Chlamydomonas reinhardtii CHLRE_12g512600v5 (Large ribosomal subunit protein uL15/eL18 domain-containing protein)

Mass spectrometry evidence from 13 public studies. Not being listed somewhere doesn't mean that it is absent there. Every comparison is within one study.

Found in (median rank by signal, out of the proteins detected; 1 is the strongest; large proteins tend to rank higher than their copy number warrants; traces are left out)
• cultured cells [rank 400 of 2600 (11 studies, middle half 200 to 570)]

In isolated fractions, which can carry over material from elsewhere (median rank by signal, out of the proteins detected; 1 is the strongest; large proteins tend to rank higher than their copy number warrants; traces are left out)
• culture medium [rank 100 of 450 (1 study)]
• cultured cells, thylakoids [rank 260 of 2200 (1 study)]

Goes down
• Chlamydomonas reinhardtii CC-4349 cells grown photoautotrophically; very low CO2 (24 h) vs high CO2, in wild type: 1.9x (n=6)